**Tspan31 Tetraspanin-31, Rattus norvegicus**

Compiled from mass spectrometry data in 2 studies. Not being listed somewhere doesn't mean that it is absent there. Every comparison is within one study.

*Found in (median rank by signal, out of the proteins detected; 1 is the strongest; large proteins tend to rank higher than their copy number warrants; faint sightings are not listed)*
- INS-1E cells — #3000 of 10000 (1 study)
- bone marrow mesenchymal stromal cells — #4200 of 7300 (1 study)

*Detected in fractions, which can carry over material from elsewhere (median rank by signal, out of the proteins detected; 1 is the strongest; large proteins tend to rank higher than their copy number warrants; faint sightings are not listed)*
- INS-1E cells, membranes — #2200 of 9300 (1 study)

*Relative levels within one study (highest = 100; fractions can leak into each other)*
- fractions of INS-1E cells: membranes 100, whole 75, nucleus 32, cytoplasm 6

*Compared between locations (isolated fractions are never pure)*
- cytoplasm vs total lysate [Rattus norvegicus INS-1E cells]: 15-fold lower (n=3)
- nucleus vs total lysate [Rattus norvegicus INS-1E cells]: 2.4-fold lower (n=3)